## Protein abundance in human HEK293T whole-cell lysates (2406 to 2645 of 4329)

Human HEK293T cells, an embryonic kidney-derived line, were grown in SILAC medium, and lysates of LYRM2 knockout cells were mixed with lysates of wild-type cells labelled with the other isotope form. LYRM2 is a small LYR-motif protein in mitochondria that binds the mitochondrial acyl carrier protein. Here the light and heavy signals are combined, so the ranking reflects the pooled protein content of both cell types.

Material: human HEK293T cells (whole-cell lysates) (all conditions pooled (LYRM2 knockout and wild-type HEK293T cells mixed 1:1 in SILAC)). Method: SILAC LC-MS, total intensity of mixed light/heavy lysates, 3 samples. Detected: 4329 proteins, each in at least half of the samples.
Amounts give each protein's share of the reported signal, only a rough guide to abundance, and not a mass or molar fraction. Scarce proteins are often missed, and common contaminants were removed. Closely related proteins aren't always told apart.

- E3 ubiquitin-protein ligase SHPRH (SHPRH) [Q149N8] — 33 ppm
- Kinetochore-associated protein DSN1 homolog (DSN1) [Q9H410] — 33 ppm
- Branched-chain alpha-ketoacid dehydrogenase kinase (BCKDK) [O14874] — 33 ppm
- Serine/threonine-protein phosphatase PP1-gamma catalytic subunit (PPP1CC) [P36873] — 33 ppm
- Mitochondrial potassium channel (CCDC51) [Q96ER9] — 33 ppm
- Biorientation of chromosomes in cell division protein 1-like 1 (BOD1L1) [Q8NFC6] — 33 ppm
- Mediator of RNA polymerase II transcription subunit 15 (MED15) [Q96RN5] — 33 ppm
- ATP-dependent RNA helicase DDX51 (DDX51) [Q8N8A6] — 33 ppm
- LIM and senescent cell antigen-like-containing domain protein 1 (LIMS1) [P48059] — 33 ppm
- ATP-dependent RNA helicase SUPV3L1, mitochondrial (SUPV3L1) [Q8IYB8] — 33 ppm
- Protein timeless homolog (TIMELESS) [Q9UNS1] — 33 ppm
- Exocyst complex component 5 (EXOC5) [O00471] — 33 ppm
- Alanyl-tRNA editing protein Aarsd1 (AARSD1) [Q9BTE6] — 33 ppm
- SWI/SNF-related matrix-associated actin-dependent regulator of chromatin subfamily D member 1 (SMARCD1) [Q96GM5] — 33 ppm
- DNA repair protein complementing XP-C cells (XPC) [Q01831] — 33 ppm
- AP-2 complex subunit mu (AP2M1) [Q96CW1] — 33 ppm
- Ubiquitin-like protein 4A (UBL4A) [P11441] — 33 ppm
- DNA polymerase alpha subunit B (POLA2) [Q14181] — 33 ppm
- Squalene synthase (FDFT1) [P37268] — 33 ppm
- Lethal(2) giant larvae protein homolog 1 (LLGL1) [Q15334] — 33 ppm
- Kinesin-like protein KIF22 (KIF22) [Q14807] — 33 ppm
- Geranylgeranyl transferase type-2 subunit beta (RABGGTB) [P53611] — 33 ppm
- Ubiquitin-like modifier-activating enzyme ATG7 (ATG7) [O95352] — 33 ppm
- AN1-type zinc finger protein 1 (ZFAND1) [Q8TCF1] — 33 ppm
- Zinc finger protein 318 (ZNF318) [Q5VUA4] — 33 ppm
- Forkhead box protein K1 (FOXK1) [P85037] — 33 ppm
- Uracil-DNA glycosylase (UNG) [P13051] — 33 ppm
- Zinc finger protein 629 (ZNF629) [Q9UEG4] — 33 ppm
- Translation initiation factor eIF2B subunit delta (EIF2B4) [Q9UI10] — 33 ppm
- Ran guanine nucleotide release factor (RANGRF) [Q9HD47] — 33 ppm
- Dual specificity protein kinase TTK (TTK) [P33981] — 33 ppm
- E3 ubiquitin-protein ligase UBR5 (UBR5) [O95071] — 33 ppm
- Spliceosome-associated protein CWC15 homolog (CWC15) [Q9P013] — 33 ppm
- Coatomer subunit zeta-1 (COPZ1) [P61923] — 33 ppm
- Cysteine and glycine-rich protein 2 (CSRP2) [Q16527] — 33 ppm
- Ras-related protein Ral-A (RALA) [P11233] — 33 ppm
- Pericentrin (PCNT) [O95613] — 33 ppm
- ATP-dependent RNA helicase DHX29 (DHX29) [Q7Z478] — 33 ppm
- NADH dehydrogenase [ubiquinone] 1 alpha subcomplex assembly factor 3 (NDUFAF3) [Q9BU61] — 33 ppm
- E3 ubiquitin-protein ligase RBBP6 (RBBP6) [Q7Z6E9] — 32 ppm
- Sedoheptulokinase (SHPK) [Q9UHJ6] — 32 ppm
- Serine/threonine-protein kinase PLK1 (PLK1) [P53350] — 32 ppm
- Ubiquitin-conjugating enzyme E2 G1 (UBE2G1) [P62253] — 32 ppm
- Gelsolin (GSN) [P06396] — 32 ppm
- Lipid droplet-regulating VLDL assembly factor AUP1 (AUP1) [Q9Y679] — 32 ppm
- Coronin-7 (CORO7) [P57737] — 32 ppm
- Centromere protein F (CENPF) [P49454] — 32 ppm
- Neurogenic locus notch homolog protein 2 (NOTCH2) [Q04721] — 32 ppm
- Guanidinoacetate N-methyltransferase (GAMT) [Q14353] — 32 ppm
- ATP synthase F(0) complex subunit 8 (MT-ATP8) [P03928] — 32 ppm
- Stromal membrane-associated protein 2 (SMAP2) [Q8WU79] — 32 ppm
- Alpha-globin transcription factor CP2 (TFCP2) [Q12800] — 32 ppm
- Large ribosomal subunit protein bL19m (MRPL19) [P49406] — 32 ppm
- Opioid growth factor receptor (OGFR) [Q9NZT2] — 32 ppm
- Saccharopine dehydrogenase-like oxidoreductase (SCCPDH) [Q8NBX0] — 32 ppm
- Dynein light chain Tctex-type 3 (DYNLT3) [P51808] — 32 ppm
- Ras-related protein Rab-35 (RAB35) [Q15286] — 32 ppm
- N-acylneuraminate cytidylyltransferase (CMAS) [Q8NFW8] — 32 ppm
- EKC/KEOPS complex subunit GON7 (GON7) [Q9BXV9] — 32 ppm
- Corrinoid adenosyltransferase MMAB (MMAB) [Q96EY8] — 32 ppm
- Origin recognition complex subunit 3 (ORC3) [Q9UBD5] — 32 ppm
- Cullin-5 (CUL5) [Q93034] — 32 ppm
- Metaxin-2 (MTX2) [O75431] — 32 ppm
- Quinone oxidoreductase-like protein 1 (CRYZL1) [O95825] — 32 ppm
- Deoxyribonuclease TATDN1 (TATDN1) [Q6P1N9] — 32 ppm
- Ribosome production factor 1 (RPF1) [Q9H9Y2] — 31 ppm
- tRNA-splicing endonuclease subunit Sen34 (TSEN34) [Q9BSV6] — 31 ppm
- Gamma-tubulin complex component 4 (TUBGCP4) [Q9UGJ1] — 31 ppm
- ATPase WRNIP1 (WRNIP1) [Q96S55] — 31 ppm
- Dynactin subunit 6 (DCTN6) [O00399] — 31 ppm
- Proteasome subunit beta type-6 (PSMB6) [P28072] — 31 ppm
- Developmentally-regulated GTP-binding protein 2 (DRG2) [P55039] — 31 ppm
- Protein SCAF11 (SCAF11) [Q99590] — 31 ppm
- Chitinase domain-containing protein 1 (CHID1) [Q9BWS9] — 31 ppm
- Natural cytotoxicity triggering receptor 3 ligand 1 (NCR3LG1) [Q68D85] — 31 ppm
- Eukaryotic translation initiation factor 1b (EIF1B) [O60739] — 31 ppm
- Rho-related GTP-binding protein RhoG (RHOG) [P84095] — 31 ppm
- NPC intracellular cholesterol transporter 1 (NPC1) [O15118] — 31 ppm
- Zinc finger protein 24 (ZNF24) [P17028] — 31 ppm
- Coilin (COIL) [P38432] — 31 ppm
- WD repeat-containing protein 44 (WDR44) [Q5JSH3] — 31 ppm
- Mitochondrial pyruvate carrier 2 (MPC2) [O95563] — 31 ppm
- Rab GTPase-binding effector protein 1 (RABEP1) [Q15276] — 31 ppm
- Dynactin subunit 3 (DCTN3) [O75935] — 31 ppm
- Mitotic spindle assembly checkpoint protein MAD1 (MAD1L1) [Q9Y6D9] — 31 ppm
- Autophagy protein 5 (ATG5) [Q9H1Y0] — 31 ppm
- Steroid receptor RNA activator 1 (SRA1) [Q9HD15] — 31 ppm
- DDB1- and CUL4-associated factor 1 (DCAF1) [Q9Y4B6] — 31 ppm
- Splicing factor, suppressor of white-apricot homolog (SFSWAP) [Q12872] — 31 ppm
- Leucine-rich repeat flightless-interacting protein 2 (LRRFIP2) [Q9Y608] — 31 ppm
- tRNA (guanine-N(7)-)-methyltransferase (METTL1) [Q9UBP6] — 30 ppm
- Mitotic spindle assembly checkpoint protein MAD2A (MAD2L1) [Q13257] — 30 ppm
- Acyl-coenzyme A thioesterase 9, mitochondrial (ACOT9) [Q9Y305] — 30 ppm
- TBC1 domain family member 15 (TBC1D15) [Q8TC07] — 30 ppm
- Protein VAC14 homolog (VAC14) [Q08AM6] — 30 ppm
- Pre-mRNA-splicing factor SYF1 (XAB2) [Q9HCS7] — 30 ppm
- Ubiquitin-associated protein 2 (UBAP2) [Q5T6F2] — 30 ppm
- LanC-like protein 2 (LANCL2) [Q9NS86] — 30 ppm
- RNA polymerase-associated protein LEO1 (LEO1) [Q8WVC0] — 30 ppm
- Diphthine methyl ester synthase (DPH5) [Q9H2P9] — 30 ppm
- ELMO domain-containing protein 2 (ELMOD2) [Q8IZ81] — 30 ppm
- LEM domain-containing protein 2 (LEMD2) [Q8NC56] — 30 ppm
- Dimethyladenosine transferase 1, mitochondrial (TFB1M) [Q8WVM0] — 30 ppm
- Protein regulator of cytokinesis 1 (PRC1) [O43663] — 30 ppm
- Caspase-3 (CASP3) [P42574] — 30 ppm
- Ubiquitin carboxyl-terminal hydrolase 19 (USP19) [O94966] — 30 ppm
- Mitochondrial inner membrane protein OXA1L (OXA1L) [Q15070] — 30 ppm
- Succinate dehydrogenase cytochrome b560 subunit, mitochondrial (SDHC) [Q99643] — 30 ppm
- Lariat debranching enzyme (DBR1) [Q9UK59] — 30 ppm
- Large ribosomal subunit protein uL3m (MRPL3) [P09001] — 30 ppm
- Dual specificity protein phosphatase 9 (DUSP9) [Q99956] — 30 ppm
- E3 ubiquitin-protein ligase ARIH2 (ARIH2) [O95376] — 30 ppm
- Junction plakoglobin (JUP) [P14923] — 30 ppm
- Secretory carrier-associated membrane protein 1 (SCAMP1) [O15126] — 30 ppm
- COMM domain-containing protein 8 (COMMD8) [Q9NX08] — 30 ppm
- Replication factor C subunit 1 (RFC1) [P35251] — 30 ppm
- DNA polymerase epsilon catalytic subunit A (POLE) [Q07864] — 30 ppm
- Protein BRICK1 (BRK1) [Q8WUW1] — 30 ppm
- U3 small nucleolar RNA-associated protein 25 homolog (UTP25) [Q68CQ4] — 30 ppm
- Anaphase-promoting complex subunit 1 (ANAPC1) [Q9H1A4] — 30 ppm
- Acylphosphatase-1 (ACYP1) [P07311] — 30 ppm
- Pre-mRNA-splicing factor ISY1 homolog (ISY1) [Q9ULR0] — 30 ppm
- CDGSH iron-sulfur domain-containing protein 1 (CISD1) [Q9NZ45] — 30 ppm
- Protein farnesyltransferase/geranylgeranyltransferase type-1 subunit alpha (FNTA) [P49354] — 30 ppm
- Cytosolic purine 5'-nucleotidase (NT5C2) [P49902] — 29 ppm
- TRPM8 channel-associated factor 1 (TCAF1) [Q9Y4C2] — 29 ppm
- THO complex subunit 5 (THOC5) [Q13769] — 29 ppm
- Coactosin-like protein (COTL1) [Q14019] — 29 ppm
- Kinetochore protein NDC80 homolog (NDC80) [O14777] — 29 ppm
- Extended synaptotagmin-2 (ESYT2) [A0FGR8] — 29 ppm
- Elongator complex protein 3 (ELP3) [Q9H9T3] — 29 ppm
- Ubiquitin-conjugating enzyme E2 Q1 (UBE2Q1) [Q7Z7E8] — 29 ppm
- Inner nuclear membrane protein Man1 (LEMD3) [Q9Y2U8] — 29 ppm
- Ras-related protein Rab-4A (RAB4A) [P20338] — 29 ppm
- Muskelin (MKLN1) [Q9UL63] — 29 ppm
- Succinyl-CoA:3-ketoacid coenzyme A transferase 1, mitochondrial (OXCT1) [P55809] — 29 ppm
- Peptidyl-prolyl cis-trans isomerase G (PPIG) [Q13427] — 29 ppm
- Poly(A) polymerase alpha (PAPOLA) [P51003] — 29 ppm
- Fructose-2,6-bisphosphatase TIGAR (TIGAR) [Q9NQ88] — 29 ppm
- Protein CMSS1 (CMSS1) [Q9BQ75] — 29 ppm
- Tight junction protein 2 (TJP2) [Q9UDY2] — 29 ppm
- Small ribosomal subunit protein uS3m (MRPS24) [Q96EL2] — 29 ppm
- Serine/threonine-protein kinase PAK 1 (PAK1) [Q13153] — 29 ppm
- Protein dpy-30 homolog (DPY30) [Q9C005] — 29 ppm
- Ras-related protein Rab-18 (RAB18) [Q9NP72] — 29 ppm
- Arf-GAP with Rho-GAP domain, ANK repeat and PH domain-containing protein 1 (ARAP1) [Q96P48] — 29 ppm
- Large ribosomal subunit protein bL9m (MRPL9) [Q9BYD2] — 29 ppm
- Sestrin-2 (SESN2) [P58004] — 29 ppm
- Receptor expression-enhancing protein 5 (REEP5) [Q00765] — 29 ppm
- Beta-adducin (ADD2) [P35612] — 29 ppm
- Nucleoporin p58/p45 (NUP58) [Q9BVL2] — 29 ppm
- Interferon regulatory factor 2-binding protein 1 (IRF2BP1) [Q8IU81] — 29 ppm
- Ribosomal RNA-processing protein 8 (RRP8) [O43159] — 29 ppm
- ATP synthase F(0) complex subunit g, mitochondrial (ATP5MG) [O75964] — 29 ppm
- Vacuolar protein sorting-associated protein 33B (VPS33B) [Q9H267] — 29 ppm
- Glycogen synthase kinase-3 beta (GSK3B) [P49841] — 28 ppm
- DNA-directed RNA polymerase II subunit RPB9 (POLR2I) [P36954] — 28 ppm
- Nucleoporin SEH1 (SEH1L) [Q96EE3] — 28 ppm
- Myosin phosphatase Rho-interacting protein (MPRIP) [Q6WCQ1] — 28 ppm
- Cell division cycle protein 16 homolog (CDC16) [Q13042] — 28 ppm
- SAP30-binding protein (SAP30BP) [Q9UHR5] — 28 ppm
- PITH domain-containing protein 1 (PITHD1) [Q9GZP4] — 28 ppm
- Probable RNA-binding protein EIF1AD (EIF1AD) [Q8N9N8] — 28 ppm
- Myosin-14 (MYH14) [Q7Z406] — 28 ppm
- Conserved oligomeric Golgi complex subunit 4 (COG4) [Q9H9E3] — 28 ppm
- ATP-dependent RNA helicase DHX8 (DHX8) [Q14562] — 28 ppm
- Bifunctional polynucleotide phosphatase/kinase (PNKP) [Q96T60] — 28 ppm
- Lysosomal Pro-X carboxypeptidase (PRCP) [P42785] — 28 ppm
- Protein bicaudal D homolog 2 (BICD2) [Q8TD16] — 28 ppm
- Cx9C motif-containing protein 4 (CMC4) [P56277] — 28 ppm
- ADP-ribosylation factor-like protein 6-interacting protein 4 (ARL6IP4) [Q66PJ3] — 28 ppm
- GTPase NRas (NRAS) [P01111] — 28 ppm
- Liprin-alpha-1 (PPFIA1) [Q13136] — 28 ppm
- IST1 homolog (IST1) [P53990] — 28 ppm
- Tubulin beta-3 chain (TUBB3) [Q13509] — 28 ppm
- Serine/threonine-protein kinase WNK1 (WNK1) [Q9H4A3] — 28 ppm
- DNA excision repair protein ERCC-6-like (ERCC6L) [Q2NKX8] — 28 ppm
- Ferrochelatase, mitochondrial (FECH) [P22830] — 28 ppm
- Ubiquitin conjugation factor E4 A (UBE4A) [Q14139] — 28 ppm
- G2/mitotic-specific cyclin-B1 (CCNB1) [P14635] — 28 ppm
- Leydig cell tumor 10 kDa protein homolog (C19orf53) [Q9UNZ5] — 28 ppm
- DnaJ homolog subfamily C member 10 (DNAJC10) [Q8IXB1] — 28 ppm
- Arginase-2, mitochondrial (ARG2) [P78540] — 28 ppm
- Gem-associated protein 6 (GEMIN6) [Q8WXD5] — 28 ppm
- Large ribosomal subunit protein mL45 (MRPL45) [Q9BRJ2] — 28 ppm
- Flotillin-1 (FLOT1) [O75955] — 28 ppm
- Ribonuclease T2 (RNASET2) [O00584] — 28 ppm
- Dual specificity mitogen-activated protein kinase kinase 4 (MAP2K4) [P45985] — 27 ppm
- Queuine tRNA-ribosyltransferase catalytic subunit 1 (QTRT1) [Q9BXR0] — 27 ppm
- POU domain, class 2, transcription factor 1 (POU2F1/POU2F3/POU2F2) [P14859] — 27 ppm
- NudC domain-containing protein 3 (NUDCD3) [Q8IVD9] — 27 ppm
- Exocyst complex component 2 (EXOC2) [Q96KP1] — 27 ppm
- U8 snoRNA-decapping enzyme (NUDT16) [Q96DE0] — 27 ppm
- Lysine-rich nucleolar protein 1 (KNOP1) [Q1ED39] — 27 ppm
- Ubiquinol-cytochrome c reductase complex assembly factor 2 (UQCC2) [Q9BRT2] — 27 ppm
- Protein MON2 homolog (MON2) [Q7Z3U7] — 27 ppm
- Kinetochore protein Spc25 (SPC25) [Q9HBM1] — 27 ppm
- RNA-binding protein 12B (RBM12B) [Q8IXT5] — 27 ppm
- Armadillo repeat-containing protein 1 (ARMC1) [Q9NVT9] — 27 ppm
- Serine/threonine-protein kinase 4 (STK4) [Q13043] — 27 ppm
- tRNA-dihydrouridine(47) synthase [NAD(P)(+)]-like (DUS3L) [Q96G46] — 27 ppm
- Pericentriolar material 1 protein (PCM1) [Q15154] — 27 ppm
- Rho GTPase-activating protein 1 (ARHGAP1) [Q07960] — 27 ppm
- Mevalonate kinase (MVK) [Q03426] — 27 ppm
- PSME3-interacting protein (PSME3IP1) [Q9GZU8] — 27 ppm
- Ran-binding protein 9 (RANBP9) [Q96S59] — 27 ppm
- Splicing factor 45 (RBM17) [Q96I25] — 27 ppm
- Mediator of RNA polymerase II transcription subunit 23 (MED23) [Q9ULK4] — 27 ppm
- NADH-cytochrome b5 reductase 1 (CYB5R1) [Q9UHQ9] — 27 ppm
- Interferon regulatory factor 3 (IRF3) [Q14653] — 27 ppm
- WD repeat-containing protein 74 (WDR74) [Q6RFH5] — 27 ppm
- ADP-ribosylation factor GTPase-activating protein 1 (ARFGAP1) [Q8N6T3] — 27 ppm
- Charged multivesicular body protein 5 (CHMP5) [Q9NZZ3] — 27 ppm
- Microtubule nucleation factor SSNA1 (SSNA1) [O43805] — 27 ppm
- Unhealthy ribosome biogenesis protein 2 homolog (URB2) [Q14146] — 27 ppm
- Pre-mRNA-splicing regulator WTAP (WTAP) [Q15007] — 27 ppm
- Ras-related GTP-binding protein A (RRAGA/RRAGB) [Q7L523] — 27 ppm
- Proton-transporting V-type ATPase complex assembly regulator TMEM9 (TMEM9) [Q9P0T7] — 26 ppm
- Copper homeostasis protein cutC homolog (CUTC) [Q9NTM9] — 26 ppm
- Cyclin-dependent kinase 6 (CDK6) [Q00534] — 26 ppm
- Leucine-rich repeat and WD repeat-containing protein 1 (LRWD1) [Q9UFC0] — 26 ppm
- Guanine nucleotide exchange factor MSS4 (RABIF) [P47224] — 26 ppm
- MICOS complex subunit MIC26 (APOO) [Q9BUR5] — 26 ppm
- Protein sel-1 homolog 1 (SEL1L) [Q9UBV2] — 26 ppm
- Integrator complex subunit 14 (INTS14) [Q96SY0] — 26 ppm
- ELKS/Rab6-interacting/CAST family member 1 (ERC1) [Q8IUD2] — 26 ppm
- Coiled-coil domain-containing protein 43 (CCDC43) [Q96MW1] — 26 ppm
- Striatin-3 (STRN3) [Q13033] — 26 ppm
- U6 snRNA-associated Sm-like protein LSm6 (LSM6) [P62312] — 26 ppm
- Kinetochore-associated protein 1 (KNTC1) [P50748] — 26 ppm
- ADP-ribosylation factor-binding protein GGA2 (GGA2) [Q9UJY4] — 26 ppm
- E3 ubiquitin-protein ligase RNF113A (RNF113A) [O15541] — 26 ppm
- Caspase-7 (CASP7) [P55210] — 26 ppm
- Lysosomal alpha-mannosidase (MAN2B1) [O00754] — 26 ppm
- Stomatin (STOM) [P27105] — 26 ppm
- Epsin-1 (EPN1) [Q9Y6I3] — 26 ppm
- PHD finger protein 3 (PHF3) [Q92576] — 26 ppm
- Zinc finger CCHC domain-containing protein 8 (ZCCHC8) [Q6NZY4] — 26 ppm
- Acyl-protein thioesterase 1 (LYPLA1) [O75608] — 26 ppm
- ADP-ribosylation factor-like protein 1 (ARL1) [P40616] — 26 ppm